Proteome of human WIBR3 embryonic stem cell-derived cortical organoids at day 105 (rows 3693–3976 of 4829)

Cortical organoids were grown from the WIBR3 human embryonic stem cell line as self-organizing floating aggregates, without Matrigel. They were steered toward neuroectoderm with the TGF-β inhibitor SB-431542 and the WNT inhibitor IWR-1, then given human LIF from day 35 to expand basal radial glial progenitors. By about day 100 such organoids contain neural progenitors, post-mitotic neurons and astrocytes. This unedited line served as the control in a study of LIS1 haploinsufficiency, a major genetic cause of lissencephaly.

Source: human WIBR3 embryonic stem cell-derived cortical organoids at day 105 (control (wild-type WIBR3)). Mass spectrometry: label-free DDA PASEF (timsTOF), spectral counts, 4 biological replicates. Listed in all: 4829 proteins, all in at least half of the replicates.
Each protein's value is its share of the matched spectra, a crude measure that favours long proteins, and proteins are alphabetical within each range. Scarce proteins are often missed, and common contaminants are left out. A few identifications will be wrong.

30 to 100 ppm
Gene,Protein name
AAMP,Angio-associated migratory cell protein
ABL1,Tyrosine-protein kinase ABL1
ACAD10,Acyl-CoA dehydrogenase family member 10
ACBD5,Acyl-CoA-binding domain-containing protein 5
ACTG1,"Actin, cytoplasmic 2"
ACTN3,Alpha-actinin-3
AGPAT1,1-acyl-sn-glycerol-3-phosphate acyltransferase alpha
AGPAT4,1-acyl-sn-glycerol-3-phosphate acyltransferase delta
AGT,Angiotensinogen
AHDC1,Transcription factor Gibbin
AKAP1,"A-kinase anchor protein 1, mitochondrial"
ALOX5AP,Arachidonate 5-lipoxygenase-activating protein
ANKMY2,Ankyrin repeat and MYND domain-containing protein 2
ANKZF1,tRNA endonuclease ANKZF1
AP1S1,AP-1 complex subunit sigma-1A
APBB1,Amyloid beta precursor protein binding family B member 1
APOOL,MICOS complex subunit MIC27
AQP4,Aquaporin-4
ARHGEF11,Rho guanine nucleotide exchange factor 11
ARHGEF18,Rho guanine nucleotide exchange factor 18
ARMC9,LisH domain-containing protein ARMC9
ASAP3,"Arf-GAP with SH3 domain, ANK repeat and PH domain-containing protein 3"
ATG16L1,Autophagy-related protein 16-1
ATP5F1D,"ATP synthase F(1) complex subunit delta, mitochondrial"
ATP5F1E,"ATP synthase F(1) complex subunit epsilon, mitochondrial"
AUP1,Lipid droplet-regulating VLDL assembly factor AUP1
BABAM2,BRISC and BRCA1-A complex member 2
BBS4,BBSome complex member BBS4
BBS7,BBSome complex member BBS7
BLOC1S2,Biogenesis of lysosome-related organelles complex 1 subunit 2
BRD2,Bromodomain-containing protein 2
BRIX1,Ribosome biogenesis protein BRX1 homolog
BRMS1L,Breast cancer metastasis-suppressor 1-like protein
C11orf98,Uncharacterized protein C11orf98
CALCOCO1,Calcium-binding and coiled-coil domain-containing protein 1
CAND2,Cullin-associated NEDD8-dissociated protein 2
CAVIN1,Caveolae-associated protein 1
CBX8,Chromobox protein homolog 8
CDC42SE2,CDC42 small effector protein 2
CELSR2,Cadherin EGF LAG seven-pass G-type receptor 2
CHL1,Neural cell adhesion molecule L1-like protein
CHMP7,Charged multivesicular body protein 7
CIAO3,Cytosolic iron-sulfur assembly component 3
CLCN3,H(+)/Cl(-) exchange transporter 3
CLIP3,CAP-Gly domain-containing linker protein 3
CLUH,Clustered mitochondria protein homolog
CNTNAP3B/CNTNAP3,Contactin-associated protein-like 3B
COA3,"Cytochrome c oxidase assembly factor 3 homolog, mitochondrial"
COG8,Conserved oligomeric Golgi complex subunit 8
COIL,Coilin
CPNE4,Copine-4
CRABP2,Cellular retinoic acid-binding protein 2
CRADD,Death domain-containing protein CRADD
CRB2,Protein crumbs homolog 2
CTDSPL2,CTD small phosphatase-like protein 2
CTSC,Dipeptidyl peptidase 1
CWC27,Spliceosome-associated protein CWC27 homolog
CXCR4,C-X-C chemokine receptor type 4
DAP,Death-associated protein 1
DAZAP1,DAZ-associated protein 1
DCHS1,Protocadherin-16
DDA1,DET1- and DDB1-associated protein 1
DDHD2,Triacylglycerol hydrolase DDHD2
DDX27,Probable ATP-dependent RNA helicase DDX27
DHFR,Dihydrofolate reductase
DHX8,ATP-dependent RNA helicase DHX8
DIRAS1,GTP-binding protein Di-Ras1
DLG2,Disks large homolog 2
DLG3,Disks large homolog 3
DNAJC19,Mitochondrial import inner membrane translocase subunit TIM14
EBNA1BP2,Probable rRNA-processing protein EBP2
ECSIT,"Evolutionarily conserved signaling intermediate in Toll pathway, mitochondrial"
ELMO1,Engulfment and cell motility protein 1
EP400,E1A-binding protein p400
EPHA3,Ephrin type-A receptor 3
ETHE1,"Persulfide dioxygenase ETHE1, mitochondrial"
EXOSC2,Exosome complex component RRP4
EXOSC7,Exosome complex component RRP42
EXOSC8,Exosome complex component RRP43
FAAH,Fatty-acid amide hydrolase 1
FAU,Ubiquitin-like FUBI-ribosomal protein eS30 fusion protein
FBXO3,F-box only protein 3
FDXR,"NADPH:adrenodoxin oxidoreductase, mitochondrial"
FIG4,Polyphosphoinositide phosphatase
FN1,Fibronectin
FNTB,Protein farnesyltransferase subunit beta
FOXO3,Forkhead box protein O3
FRMD4A,FERM domain-containing protein 4A
FUCA1,Tissue alpha-L-fucosidase
FYCO1,FYVE and coiled-coil domain-containing protein 1
GAB2,GRB2-associated-binding protein 2
GABRB3,Gamma-aminobutyric acid receptor subunit beta-3
GALNS,N-acetylgalactosamine-6-sulfatase
GALT,Galactose-1-phosphate uridylyltransferase
GCAT,"2-amino-3-ketobutyrate coenzyme A ligase, mitochondrial"
GFER,FAD-linked sulfhydryl oxidase ALR
GGPS1,Geranylgeranyl pyrophosphate synthase
GIGYF1,GRB10-interacting GYF protein 1
GLRX,Glutaredoxin-1
GNA12,Guanine nucleotide-binding protein subunit alpha-12
GNPNAT1,Glucosamine 6-phosphate N-acetyltransferase
GOLM2,Protein GOLM2
GPALPP1,GPALPP motifs-containing protein 1
GPN3,GPN-loop GTPase 3
GRAMD4,GRAM domain-containing protein 4
GTF2B,Transcription initiation factor IIB
GTPBP4,GTP-binding protein 4
HAPLN1,Hyaluronan and proteoglycan link protein 1
HDDC2,5'-deoxynucleotidase HDDC2
HEATR5A,HEAT repeat-containing protein 5A
HEATR5B,HEAT repeat-containing protein 5B
HECTD1,E3 ubiquitin-protein ligase HECTD1
HGH1,Protein HGH1 homolog
HLA-C,"HLA class I histocompatibility antigen, C alpha chain"
HMBS,Porphobilinogen deaminase
IFT22,Intraflagellar transport protein 22 homolog
IKBKB,Inhibitor of nuclear factor kappa-B kinase subunit beta
IKBKG,NF-kappa-B essential modulator
KCND2,A-type voltage-gated potassium channel KCND2
KIF13B,Kinesin-like protein KIF13B
LCP1,Plastin-2
LIMCH1,LIM and calponin homology domains-containing protein 1
LMF2,Lipase maturation factor 2
LRCH1,Leucine-rich repeat and calponin homology domain-containing protein 1
MACROD2,ADP-ribose glycohydrolase MACROD2
MADD,MAP kinase-activating death domain protein
MAOB,Amine oxidase [flavin-containing] B
MAP3K7,Mitogen-activated protein kinase kinase kinase 7
MAP7,Ensconsin
MAPK7,Mitogen-activated protein kinase 7
MDP1,Magnesium-dependent phosphatase 1
MED23,Mediator of RNA polymerase II transcription subunit 23
MED8,Mediator of RNA polymerase II transcription subunit 8
MEGF8,Multiple epidermal growth factor-like domains protein 8
METTL13,eEF1A lysine and N-terminal methyltransferase
METTL15,12S rRNA N(4)-cytidine methyltransferase METTL15
METTL26,Methyltransferase-like 26
MICU1,"Calcium uptake protein 1, mitochondrial"
MIPEP,Mitochondrial intermediate peptidase
MMP14,Matrix metalloproteinase-14
MOCS2,Molybdopterin synthase catalytic subunit
MORC2,ATPase MORC2
MRAS,Ras-related protein M-Ras
MRI1,Methylthioribose-1-phosphate isomerase
MRPL39,Large ribosomal subunit protein mL39
MRPL41,Large ribosomal subunit protein mL41
MRPS25,Small ribosomal subunit protein mS25
MSTO1,Protein misato homolog 1
MTMR9,Myotubularin-related protein 9
MTO1,"5-taurinomethyluridine-[tRNA] synthase subunit MTO1, mitochondrial"
MTX2,Metaxin-2
MXRA7,Matrix-remodeling-associated protein 7
MYH8,Myosin-8
MYO1B,Unconventional myosin-Ib
MYORG,Myogenesis-regulating glycosidase
NAA30,N-alpha-acetyltransferase 30
NCOR1,Nuclear receptor corepressor 1
NDUFA2,NADH dehydrogenase [ubiquinone] 1 alpha subcomplex subunit 2
NF2,Merlin
NGLY1,Peptide-N(4)-(N-acetyl-beta-glucosaminyl)asparagine amidase
NIFK,MKI67 FHA domain-interacting nucleolar phosphoprotein
NME7,Nucleoside diphosphate kinase homolog 7
NOL7,U3 small nucleolar RNA-associated protein NOL7
NR2C2AP,Nuclear receptor 2C2-associated protein
NT5DC1,5'-nucleotidase domain-containing protein 1
NUDCD2,NudC domain-containing protein 2
NUDT12,NAD-capped RNA hydrolase NUDT12
OARD1,ADP-ribose glycohydrolase OARD1
OPCML,Opioid-binding protein/cell adhesion molecule
PALS2,Protein PALS2
PANK2,"Pantothenate kinase 2, mitochondrial"
PARN,Poly(A)-specific ribonuclease PARN
PCBD1,Pterin-4-alpha-carbinolamine dehydratase
PDCL,Phosducin-like protein
PDE4D,"3',5'-cyclic-AMP phosphodiesterase 4D"
PDE4DIP,Myomegalin
PDK3,"[Pyruvate dehydrogenase (acetyl-transferring)] kinase isozyme 3, mitochondrial"
PES1,Pescadillo homolog
PHACTR4,Phosphatase and actin regulator 4
PHKG2,"Phosphorylase b kinase gamma catalytic chain, liver/testis isoform"
PIP4P1,"Type 1 phosphatidylinositol 4,5-bisphosphate 4-phosphatase"
PJA1,E3 ubiquitin-protein ligase Praja-1
PLCXD3,PI-PLC X domain-containing protein 3
PLEKHM2,Pleckstrin homology domain-containing family M member 2
PLSCR3,Phospholipid scramblase 3
PODXL,Podocalyxin
POLR2D,DNA-directed RNA polymerase II subunit RPB4
POMT2,Protein O-mannosyl-transferase 2
PPIL2,RING-type E3 ubiquitin-protein ligase PPIL2
PPP1R10,Serine/threonine-protein phosphatase 1 regulatory subunit 10
PPP1R12B,Protein phosphatase 1 regulatory subunit 12B
PPP2R5B,Serine/threonine-protein phosphatase 2A 56 kDa regulatory subunit beta isoform
PPP6R1,Serine/threonine-protein phosphatase 6 regulatory subunit 1
PSMF1,Proteasome inhibitor PI31 subunit
PSMG4,Proteasome assembly chaperone 4
PTGR3,Prostaglandin reductase 3
PXYLP1,2-phosphoxylose phosphatase 1
Q6ZSR9,Uncharacterized protein FLJ45252
RAB30,Ras-related protein Rab-30
RAI14,Ankycorbin
RALBP1,RalA-binding protein 1
RAMAC,RNA guanine-N7 methyltransferase activating subunit
RAPH1,Ras-associated and pleckstrin homology domains-containing protein 1
RASSF2,Ras association domain-containing protein 2
RB1CC1,RB1-inducible coiled-coil protein 1
RBM28,RNA-binding protein 28
RBM3,RNA-binding protein 3
RBPJ,Recombining binding protein suppressor of hairless
RCC1L,RCC1-like G exchanging factor-like protein
RDH13,Retinol dehydrogenase 13
RGL2,Ral guanine nucleotide dissociation stimulator-like 2
RHOT2,Mitochondrial Rho GTPase 2
RNASEH2A,Ribonuclease H2 subunit A
RNASEH2C,Ribonuclease H2 subunit C
ROCK1,Rho-associated protein kinase 1
RPIA,Ribose-5-phosphate isomerase
RPP38,Ribonuclease P protein subunit p38
RRP12,RRP12-like protein
RUFY2,RUN and FYVE domain-containing protein 2
SCAI,Protein SCAI
SCAMP4,Secretory carrier-associated membrane protein 4
SCG2,Secretogranin-2
SCO1,"Protein SCO1 homolog, mitochondrial"
SDHD,"Succinate dehydrogenase [ubiquinone] cytochrome b small subunit, mitochondrial"
SENP3,Sentrin-specific protease 3
SETMAR,Histone-lysine N-methyltransferase SETMAR
SH3BP5L,SH3 domain-binding protein 5-like
SH3KBP1,SH3 domain-containing kinase-binding protein 1
SIN3B,Paired amphipathic helix protein Sin3b
SIRT5,"NAD-dependent protein deacylase sirtuin-5, mitochondrial"
SLAIN1,SLAIN motif-containing protein 1
SLC18B1,MFS-type transporter SLC18B1
SLC1A5,Neutral amino acid transporter B(0)
SLC25A25,Mitochondrial adenyl nucleotide antiporter SLC25A25
SLC27A1,Long-chain fatty acid transport protein 1
SLC7A5,Large neutral amino acids transporter small subunit 1
SMAD4,Mothers against decapentaplegic homolog 4
SNX15,Sorting nexin-15
SNX8,Sorting nexin-8
SORCS2,VPS10 domain-containing receptor SorCS2
SPAG7,Sperm-associated antigen 7
SPAST,Spastin
SPATS2L,SPATS2-like protein
SPCS3,Signal peptidase complex subunit 3
SPG7,Mitochondrial inner membrane m-AAA protease component paraplegin
SREK1,Splicing regulatory glutamine/lysine-rich protein 1
SRSF11,Serine/arginine-rich splicing factor 11
SSBP2,Single-stranded DNA-binding protein 2
STAT2,Signal transducer and activator of transcription 2
STON1,Stonin-1
SUFU,Suppressor of fused homolog
SURF1,Surfeit locus protein 1
TAB2,TGF-beta-activated kinase 1 and MAP3K7-binding protein 2
TACC2,Transforming acidic coiled-coil-containing protein 2
TASOR,Protein TASOR
TAX1BP3,Tax1-binding protein 3
TBCEL,Tubulin-specific chaperone cofactor E-like protein
TBL3,Transducin beta-like protein 3
TERF2,Telomeric repeat-binding factor 2
TMA16,Translation machinery-associated protein 16
TNIK,TRAF2 and NCK-interacting protein kinase
TOM1L2,TOM1-like protein 2
TOR1A,Torsin-1A
TPM2,Tropomyosin beta chain
TRAPPC2L,Trafficking protein particle complex subunit 2-like protein
TRIM47,E3 ubiquitin-protein ligase TRIM47
TRRAP,Transformation/transcription domain-associated protein
TUBGCP4,Gamma-tubulin complex component 4
TYMS,Thymidylate synthase
UBE2G1,Ubiquitin-conjugating enzyme E2 G1
UBE2H,Ubiquitin-conjugating enzyme E2 H
UBE2S,Ubiquitin-conjugating enzyme E2 S
USP12,Ubiquitin carboxyl-terminal hydrolase 12
USP22,Ubiquitin carboxyl-terminal hydrolase 22
VKORC1L1,Vitamin K epoxide reductase complex subunit 1-like protein 1
VLDLR,Very low-density lipoprotein receptor
VPS53,Vacuolar protein sorting-associated protein 53 homolog
VTI1A,Vesicle transport through interaction with t-SNAREs homolog 1A
WDFY3,WD repeat and FYVE domain-containing protein 3
WDR26,WD repeat-containing protein 26
WDR35,WD repeat-containing protein 35
WDR36,WD repeat-containing protein 36
XKR7,XK-related protein 7
ZMYM3,Zinc finger MYM-type protein 3